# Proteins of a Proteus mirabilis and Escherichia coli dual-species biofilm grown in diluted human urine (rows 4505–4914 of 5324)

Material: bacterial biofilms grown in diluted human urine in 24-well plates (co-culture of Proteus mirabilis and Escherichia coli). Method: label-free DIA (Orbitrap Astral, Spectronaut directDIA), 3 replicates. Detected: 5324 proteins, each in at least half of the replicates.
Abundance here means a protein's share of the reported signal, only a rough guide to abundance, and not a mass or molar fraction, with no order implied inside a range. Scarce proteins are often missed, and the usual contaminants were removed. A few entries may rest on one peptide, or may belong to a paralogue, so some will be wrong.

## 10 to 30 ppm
Glutathione import ATP-binding protein GsiA (gsiA) from Escherichia coli; Protein SlyX (slyX) from Proteus mirabilis; Qat anti-phage system TatD family nuclease QatD (WP_000020778.1); selenium metabolism membrane protein YedE/FdhT (WP_000118896.1); galactonate dehydratase (WP_000705012.1); acid resistance putative oxidoreductase YdeP (WP_000726723.1); DUF2058 domain-containing protein (WP_001304849.1); exodeoxyribonuclease V subunit beta (WP_001305291.1); cyclic-guanylate-specific phosphodiesterase PdeB (WP_001528761.1); thymidine kinase (WP_004243248.1); sulfurtransferase-like selenium metabolism protein YedF (WP_004245173.1); ATP-binding cassette domain-containing protein (WP_004245677.1); NADH-quinone oxidoreductase subunit B family protein (WP_004245686.1); zinc ABC transporter substrate-binding protein ZnuA (WP_011076428.1); acetolactate decarboxylase (WP_012367841.1); Mannosyl-3-phosphoglycerate phosphatase (yedP) from Escherichia coli.

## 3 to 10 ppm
Acetyl esterase (aes); Alanine racemase, biosynthetic (alr); Aromatic amino acid transport protein AroP (aroP); N-succinylarginine dihydrolase (astB); N-succinylglutamate 5-semialdehyde dehydrogenase (astD); Oxygen-dependent choline dehydrogenase (betA); Pimeloyl-[acyl-carrier protein] methyl ester esterase (bioH); Adenylate cyclase (cyaA); Transcriptional regulatory protein DcuR (dcuR); tRNA-dihydrouridine(16) synthase (dusC); Long-chain fatty acid transport protein (fadL); Hydroxylamine reductase (hcp); Glutamyl-tRNA reductase (hemA) from Proteus mirabilis; Isopentenyl-diphosphate Delta-isomerase (idi); UDP-2,3-diacylglucosamine hydrolase (lpxH); tRNA 5-methylaminomethyl-2-thiouridine biosynthesis bifunctional protein MnmC (mnmC); Probable malate:quinone oxidoreductase (mqo); N-acetylneuraminate lyase 2 (nanA2); Sialic acid transporter NanT 1 (nanT1); Phosphoribosylformylglycinamidine synthase (purL); 23S rRNA (uracil(747)-C(5))-methyltransferase RlmC (rlmC); 23S rRNA (uracil(1939)-C(5))-methyltransferase RlmD (rlmD) from Proteus mirabilis; Ribosomal RNA large subunit methyltransferase F (rlmF); Dual-specificity RNA pseudouridine synthase RluA (rluA); Ribosomal large subunit pseudouridine synthase E (rluE); Sugar fermentation stimulation protein homolog (sfsA) from Proteus mirabilis; Serine/threonine transporter SstT (sstT).
Sec-independent protein translocase protein TatC (tatC); carbohydrate kinase family protein (WP_000011937.1); guanine deaminase (WP_000012245.1); biotin sulfoxide reductase (WP_000013964.1); N-acetylmuramoyl-L-alanine amidase AmiC (WP_000016907.1); Ni/Fe-hydrogenase cytochrome b subunit (WP_000017694.1); 50S ribosomal protein L7/L12 (WP_000028878.1); vitamin B12 ABC transporter ATP-binding protein BtuD (WP_000029464.1); glucose-specific PTS transporter subunit IIBC (WP_000037973.1); 23S rRNA (uracil(1939)-C(5))-methyltransferase RlmD (WP_000046817.1); GDP-mannose 4,6-dehydratase (WP_000048190.1); 3-keto-L-gulonate-6-phosphate decarboxylase UlaD (WP_000056760.1); amino acid permease (WP_000065950.1); cold shock protein CspG (WP_000066490.1); ABC transporter permease (WP_000070131.1); 4'-phosphopantetheinyl transferase superfamily protein (WP_000071884.1); mannose-1-phosphate guanyltransferase (WP_000079263.1); D-allose utilization transcriptional regulator AlsR (WP_000083216.1); aldolase (WP_000094544.1); WP_000098826.1; cyclopropane fatty acyl phospholipid synthase (WP_000098896.1); WYL domain-containing protein (WP_000099232.1); phage recombination protein Bet (WP_000100847.1); multidrug efflux transporter transcriptional repressor AcrR (WP_000101737.1); low affinity potassium transporter Kup (WP_000102319.1); maltose O-acetyltransferase (WP_000102539.1); guanine/hypoxanthine transporter GhxP (WP_000106892.1).
2-succinyl-5-enolpyruvyl-6-hydroxy-3-cyclohexene-1-carboxylic-acid synthase (WP_000116370.1); NADH-quinone oxidoreductase subunit NuoH (WP_000118512.1); NADPH-dependent 2,4-dienoyl-CoA reductase (WP_000121468.1); formate hydrogenlyase transcriptional activator FlhA (WP_000122674.1); ABC transporter permease (WP_000124284.1); two-component response regulator DpiA (WP_000126500.1); ATP-dependent DNA helicase (WP_000128847.1); ABC transporter ATP-binding protein (WP_000132446.1); WP_000137182.1; WP_000147023.1; sigma-54-dependent response regulator transcription factor ZraR (WP_000148537.1); ribosome-associated ATPase/putative transporter RbbA (WP_000149094.1); hypothetical protein (WP_000156431.1); TetR family copper-responsive transcriptional repressor ComR (WP_000179805.1); NADH-dependent flavin oxidoreductase (WP_000182341.1); MMPL family transporter (WP_000185758.1); two-component sensor histidine kinase BarA (WP_000186450.1); N-hydroxyarylamine O-acetyltransferase (WP_000187876.1); sugar kinase (WP_000196712.1); YbjN domain-containing protein (WP_000203025.1); prolipoprotein diacylglyceryl transferase (WP_000204658.1); N-acetylmannosamine kinase (WP_000209058.1); DMSO reductase like molybdoenzyme iron-sulfur subunit YnfG (WP_000213028.1); glycine betaine ABC transporter permease YehY (WP_000220851.1); ribose operon transcriptional repressor RbsR (WP_000224470.1); protein YgfX (WP_000244781.1); TIM barrel protein (WP_000256414.1).
DNA damage-inducible protein YebG (WP_000257738.1); tRNA (guanosine(37)-N1)-methyltransferase TrmD (WP_000264777.1); IS200/IS605-like element ISEc41 family transposase (WP_000266197.1); secondary thiamine-phosphate synthase enzyme YjbQ (WP_000270369.1); L-2-hydroxyglutarate oxidase (WP_000271960.1); fructose-1-phosphate/6-phosphogluconate phosphatase (WP_000273309.1); sialate O-acetylesterase (WP_000274668.1); DNA-binding transcriptional repressor BluR (WP_000332313.1); 6-phospho-3-hexuloisomerase (WP_000339041.1); crotonobetainyl-CoA dehydrogenase (WP_000347117.1); NadS family protein (WP_000356397.1); alcohol dehydrogenase catalytic domain-containing protein (WP_000357981.1); TraB/GumN family protein (WP_000365160.1); DNA/RNA nuclease SfsA (WP_000396047.1); LacI family DNA-binding transcriptional regulator (WP_000416159.1); S-formylglutathione hydrolase (WP_000419067.1); PFL_4669 family integrating conjugative element protein (WP_000437242.1); peptide chain release factor N(5)-glutamine methyltransferase (WP_000456474.1); phage minor tail protein G (WP_000479129.1); cupin domain-containing protein (WP_000497518.1); twin-arginine translocase subunit TatE (WP_000503931.1); major capsid protein (WP_000522583.1); L-fucose:H+ symporter permease (WP_000528587.1); WP_000558456.1; acid resistance transcriptional activator GadE (WP_000576690.1); o-succinylbenzoate--CoA ligase (WP_000577595.1); SoxR-reducing system protein RseC (WP_000589066.1).
3-oxo-tetronate kinase (WP_000590418.1); ABC transporter substrate-binding protein (WP_000592281.1); heme ABC transporter ATP-binding protein (WP_000622316.1); cell division protein FtsL (WP_000625658.1); HTH-type transcriptional regulator GalS (WP_000628655.1); glycosyltransferase family 4 protein (WP_000634259.1); DUF72 domain-containing protein (WP_000639278.1); DUF421 domain-containing protein (WP_000642852.1); quorum sensing histidine kinase QseC (WP_000673390.1); hypothetical protein (WP_000682723.1); YnbE family lipoprotein (WP_000698145.1); alpha-xylosidase (WP_000702866.1); endonuclease SmrB (WP_000730806.1); phosphate ABC transporter permease PstC (WP_000741620.1); YjbH domain-containing protein (WP_000745793.1); membrane-bound lytic murein transglycosylase MltC (WP_000760323.1); ethanolamine ammonia-lyase subunit alpha (WP_000769942.1); copper response regulator transcription factor CusR (WP_000770953.1); amino acid permease (WP_000774735.1); HigA family addiction module antitoxin (WP_000781370.1); spermidine/putrescine ABC transporter permease PotB (WP_000799413.1); DUF484 domain-containing protein (WP_000812802.1); WP_000817508.1; WP_000820423.1; sulfurtransferase complex subunit TusC (WP_000820734.1); disulfide interchange protein DsbE (WP_000824435.1); flavin prenyltransferase UbiX (WP_000825699.1).
two-component system sensor histidine kinase HprS (WP_000826735.1); DUF1190 family protein (WP_000831543.1); DUF1471 family protein YbiJ (WP_000849301.1); cyclic di-GMP phosphodiesterase (WP_000859933.1); YccS family putative transporter (WP_000875041.1); lipopolysaccharide core heptose(II)-phosphate phosphatase Ais (WP_000879110.1); enterobactin biosynthesis protein YbdZ (WP_000885787.1); phosphate regulon sensor histidine kinase PhoR (WP_000893603.1); envelope biogenesis factor ElyC (WP_000899583.1); sulfurtransferase complex subunit TusB (WP_000903381.1); thiamine ABC transporter substrate binding subunit (WP_000913263.1); outer membrane permeability protein SanA (WP_000920064.1); virulence factor BrkB family protein (WP_000920762.1); glycolate oxidase subunit GlcE (WP_000943077.1); phosphoglycerate transporter PgtP (WP_000948756.1); PTS galactosamine/N-acetylgalactosamine transporter subunit IIA (WP_000948824.1); Na/Pi cotransporter family protein (WP_000956822.1); DNA-binding transcriptional regulator UidR (WP_000969092.1); cytochrome c-type biogenesis heme lyase CcmF (WP_000982445.1); WP_000983017.1; HAMP domain-containing sensor histidine kinase (WP_000995840.1); DNA endonuclease SmrA (WP_001046824.1); antitermination protein (WP_001047084.1); UDP-N-acetylglucosamine--undecaprenyl-phosphate N-acetylglucosaminephosphotransferase (WP_001050960.1); oligogalacturonate lyase family protein (WP_001051732.1); NAD(+) kinase (WP_001059176.1); hypothetical protein (WP_001062368.1).
adenine deaminase (WP_001065677.1); sulfate adenylyltransferase subunit CysN (WP_001090357.1); WP_001097307.1; nitrate/nitrite response regulator protein NarP (WP_001113641.1); LacI family DNA-binding transcriptional regulator (WP_001129782.1); NAD-dependent dihydropyrimidine dehydrogenase subunit PreT (WP_001136315.1); 30S ribosomal protein S7 (WP_001138043.1); transcriptional regulator SdiA (WP_001154255.1); DNA-cytosine methyltransferase (WP_001157268.1); DnaA initiator-associating protein DiaA (WP_001158035.1); nicotinate-nucleotide--dimethylbenzimidazole phosphoribosyltransferase (WP_001166163.1); 3-deoxy-7-phosphoheptulonate synthase AroF (WP_001168045.1); Ni/Fe-hydrogenase b-type cytochrome subunit (WP_001186410.1); cell division protein ZapE (WP_001192298.1); iron uptake transporter deferrochelatase/peroxidase subunit (WP_001199135.1); FUSC family protein (WP_001200890.1); sulfurtransferase complex subunit TusD (WP_001209702.1); YcfL family protein (WP_001225269.1); patatin-like phospholipase RssA (WP_001226476.1); DsbC family protein (WP_001228924.1); WP_001236822.1; N-acetylmuramoyl-L-alanine amidase AmiD (WP_001255186.1); phospholipase A (WP_001259692.1); D-phenylhydantoinase (WP_001264434.1); lipopolysaccharide 3-alpha-galactosyltransferase (WP_001272747.1); 2-methylcitrate dehydratase (WP_001275885.1); formate hydrogenlyase subunit HycE (WP_001288134.1).
protein YciZ (WP_001288368.1); HHA domain-containing protein (WP_001291435.1); WP_001293111.1; DUF1145 family protein (WP_001295207.1); proline-specific permease ProY (WP_001295329.1); WP_001295435.1; heme exporter protein CcmC (WP_001295447.1); cell division protein FtsW (WP_001295532.1); GDP-mannose pyrophosphatase NudK (WP_001296284.1); primosomal replication protein N (WP_001296681.1); glutathione-regulated potassium-efflux system ancillary protein KefG (WP_001297514.1); two component system sensor histidine kinase QseE/GlrK (WP_001297612.1); colibactin polyketide synthase ClbC (WP_001297908.1); colibactin biosynthesis amidase ClbL (WP_001297937.1); L-lactate permease (WP_001297977.1); TetR/AcrR family transcriptional regulator (WP_001298021.1); galactofuranose ABC transporter, ATP-binding protein YtfT (WP_001298067.1); dicarboxylate transporter/tellurite-resistance protein TehA (WP_001298119.1); peptidoglycan glycosyltransferase/peptidoglycan DD-transpeptidase MrcA (WP_001298208.1); N-acetylglucosamine-6-phosphate deacetylase (WP_001298321.1); CDP-diacylglycerol diphosphatase (WP_001298413.1); lactate utilization protein C (WP_001298555.1); sensor domain-containing phosphodiesterase (WP_001298577.1); K(+)-transporting ATPase subunit C (WP_001298627.1); tRNA adenosine(34) deaminase TadA (WP_001301544.1); ATP-binding cassette domain-containing protein (WP_001304311.1); HlyD family secretion protein (WP_001304337.1).
L-Ala-D/L-Glu epimerase (WP_001304405.1); sensor histidine kinase DpiB (WP_001304809.1); peptide antibiotic transporter SbmA (WP_001304845.1); reactive chlorine-specific transcriptional regulator RclR (WP_001304864.1); YccS/YhfK family putative transporter (WP_001304921.1); GMP/IMP nucleotidase (WP_001304924.1); 1,4-dihydroxy-2-naphthoate polyprenyltransferase (WP_001305044.1); L-fucose operon activator (WP_001305284.1); deoxyribonuclease I (WP_001327408.1); KpsF/GutQ family sugar-phosphate isomerase (WP_001327875.1); basic amino acid/polyamine antiporter (WP_001331567.1); inner membrane protein YpjD (WP_001338897.1); response regulator transcription factor HprR (WP_001347103.1); 3'-5' ssDNA/RNA exonuclease TatD (WP_001350349.1); cellulose biosynthesis regulator diguanylate cyclase DgcQ (WP_001351132.1); phage tail protein (WP_001351266.1); hypothetical protein (WP_001362823.1); propanediol utilization system propionate kinase GrpG (WP_001362987.1); GDP-mannose mannosyl hydrolase (WP_001443076.1); ATP-dependent helicase HrpB (WP_001443168.1); RecQ family ATP-dependent DNA helicase (WP_001443176.1); S/F1C fimbrial usher SfaF/FocD (WP_001443207.1); colibactin non-ribosomal peptide synthetase ClbJ (WP_001468003.1); cardiolipin synthase ClsC (WP_001518539.1); ornithine decarboxylase SpeF (WP_001524296.1); WP_001528786.1; L-rhamnonate dehydratase (WP_001529341.1).
enhanced serine sensitivity protein SseB (WP_001537828.1); precolibactin peptidase ClbP (WP_002430641.1); 30S ribosomal protein S11 (WP_002919257.1); MarC family NAAT transporter (WP_004242597.1); MAPEG family protein (WP_004242719.1); methylated-DNA--[protein]-cysteine S-methyltransferase (WP_004242916.1); N(4)-acetylcytidine aminohydrolase (WP_004242917.1); TolC family protein (WP_004242959.1); molecular chaperone (WP_004242963.1); DUF3811 domain-containing protein (WP_004242966.1); electron transport complex subunit RsxB (WP_004243020.1); electron transport complex subunit E (WP_004243024.1); MetQ/NlpA family lipoprotein (WP_004243034.1); putrescine export ABC transporter permease SapC (WP_004243108.1); oligopeptide ABC transporter permease OppC (WP_004243229.1); ABC transporter permease (WP_004243238.1); flagellar motor switch protein FliG (WP_004243510.1); chemotaxis response regulator protein-glutamate methylesterase (WP_004243552.1); DMSO/selenate family reductase complex B subunit (WP_004243609.1); terminus macrodomain insulation protein YfbV (WP_004243712.1); elongation factor P hydroxylase (WP_004243749.1); DNA-binding protein (WP_004244143.1); phosphatidate cytidylyltransferase (WP_004244293.1); MFS transporter (WP_004244297.1); hypothetical protein (WP_004244321.1); fimbrial protein (WP_004244322.1); beta-glucoside-specific PTS transporter subunit IIABC (WP_004244336.1).
LexA regulated protein (WP_004244385.1); dethiobiotin synthase (WP_004244465.1); MASE1 domain-containing protein (WP_004245007.1); hypothetical protein (WP_004245114.1); ACP phosphodiesterase (WP_004245145.1); ferredoxin-like protein (WP_004245149.1); selenium metabolism membrane protein YedE/FdhT (WP_004245174.1); Ni/Fe-hydrogenase cytochrome b subunit (WP_004245183.1); LysR family transcriptional regulator (WP_004245431.1); hypothetical protein (WP_004245520.1); bifunctional tRNA pseudouridine(32) synthase/23S rRNA pseudouridine(746) synthase RluA (WP_004245532.1); hypothetical protein (WP_004245612.1); sigma-54 dependent transcriptional regulator (WP_004245628.1); hydrogenase 4 membrane subunit (WP_004245691.1); BamA/TamA family outer membrane protein (WP_004245803.1); DoxX family protein (WP_004245852.1); BMC domain-containing protein (WP_004245869.1); FidL-like protein (WP_004245872.1); glutaredoxin-like protein NrdH (WP_004246071.1); MFS transporter (WP_004246079.1); nitrilase family protein (WP_004246525.1); F0F1 ATP synthase subunit I (WP_004246598.1); ribosome-associated heat shock protein Hsp15 (WP_004246651.1); helix-turn-helix transcriptional regulator (WP_004246707.1); ABC transporter ATP-binding protein (WP_004246731.1); tripartite tricarboxylate transporter TctB family protein (WP_004246739.1); phosphopantetheine-binding protein (WP_004246773.1).
tRNA (guanosine(18)-2'-O)-methyltransferase TrmH (WP_004246818.1); HAMP domain-containing protein (WP_004246847.1); aminodeoxychorismate synthase component II (WP_004246870.1); sulfurtransferase complex subunit TusB (WP_004246894.1); alpha/beta hydrolase (WP_004247020.1); nucleoside triphosphate pyrophosphatase (WP_004247078.1); primosomal replication protein (WP_004247249.1); multidrug efflux MFS transporter permease subunit EmrB (WP_004247419.1); PDDEXK nuclease domain-containing protein (WP_004247678.1); AAA family ATPase (WP_004247920.1); DUF1778 domain-containing protein (WP_004247964.1); DmsC/YnfH family molybdoenzyme membrane anchor subunit (WP_004248022.1); flagellar protein export ATPase FliI (WP_004248329.1); helix-turn-helix transcriptional regulator (WP_004248400.1); sulfate/thiosulfate ABC transporter ATP-binding protein CysA (WP_004248424.1); enhanced serine sensitivity protein SseB C-terminal domain-containing protein (WP_004248435.1); EamA family transporter RarD (WP_004248658.1); cyanate transporter (WP_004248890.1); amino acid permease (WP_004249166.1); DUF6088 family protein (WP_004249304.1); DksA/TraR family C4-type zinc finger protein (WP_004249427.1); bestrophin family ion channel (WP_004249454.1); N-acetylmuramic acid 6-phosphate etherase (WP_004249544.1); hypothetical protein (WP_004250017.1); putative transporter (WP_004250064.1); reverse transcriptase domain-containing protein (WP_004250214.1); DUF6691 family protein (WP_004250328.1).
(Fe-S)-binding protein (WP_004250412.1); spore coat protein U domain-containing protein (WP_004251411.1); two-component system sensor histidine kinase PhoQ (WP_004251833.1); beta-phosphoglucomutase (WP_004252426.1); monofunctional biosynthetic peptidoglycan transglycosylase (WP_004252674.1); hypothetical protein (WP_006536548.1); tRNA glutamyl-Q(34) synthetase GluQRS (WP_011076177.1); WP_012367540.1; WP_012367546.1; hypothetical protein (WP_012367630.1); WP_012367645.1; helix-turn-helix transcriptional regulator (WP_012367647.1); LysR family transcriptional regulator (WP_012367668.1); WP_012367722.1; WP_012367729.1; hypothetical protein (WP_012367733.1); WP_012367756.1; WP_012367810.1; WP_012367828.1; ATP-dependent DNA helicase (WP_012367884.1); AEC family transporter (WP_012367907.1); WP_012367916.1; WP_012367923.1; WP_012367954.1; WP_012367960.1; WP_012367962.1; WP_012367965.1.
siroheme synthase CysG (WP_012368008.1); AAA family ATPase (WP_012368021.1); two-component system sensor histidine kinase BaeS (WP_012368041.1); hypothetical protein (WP_012368052.1); flagellar basal-body MS-ring/collar protein FliF (WP_012368055.1); tetrathionate reductase subunit TtrA (WP_012368067.1); WP_012368138.1; WP_012368139.1; hypothetical protein (WP_012368154.1); SprT family zinc-dependent metalloprotease (WP_012368246.1); NADH oxidoreductase (WP_012368251.1); WP_012368252.1; chondroitinase family polysaccharide lyase (WP_012368258.1); ParM/StbA family protein (WP_012368402.1); respiratory chain complex I subunit 1 family protein (WP_012368421.1); DUF4056 domain-containing protein (WP_012368463.1); TonB-dependent receptor (WP_012368469.1); redox-sensitive transcriptional activator SoxR (WP_012368480.1); fimbria/pilus outer membrane usher protein (WP_012368487.1); WP_012368497.1; two-component system sensor histidine kinase EnvZ (WP_012368538.1); WP_012368556.1; WP_012368572.1; WP_012368581.1; WP_012368585.1; multidrug transporter subunit MdtD (WP_012368605.1); TIGR03364 family FAD-dependent oxidoreductase (WP_012368610.1).
WP_012368646.1; ABC transporter permease (WP_012368735.1); WP_012368775.1; WP_012368790.1; FecR domain-containing protein (WP_012368855.1); type II toxin-antitoxin system RelE/ParE family toxin (WP_012368903.1); KilA-N domain-containing protein (WP_016159282.1); LysR family transcriptional regulator (WP_016265956.1); HlyC/CorC family transporter (WP_032140825.1); HK97-gp10 family putative phage morphogenesis protein (WP_036976749.1); type IV toxin-antitoxin system AbiEi family antitoxin (WP_041707152.1); WP_072202028.1; iron ABC transporter permease (WP_223232014.1); TonB family protein (WP_223304308.1); WP_232504889.1; PKHD-type hydroxylase YbiX (ybiX).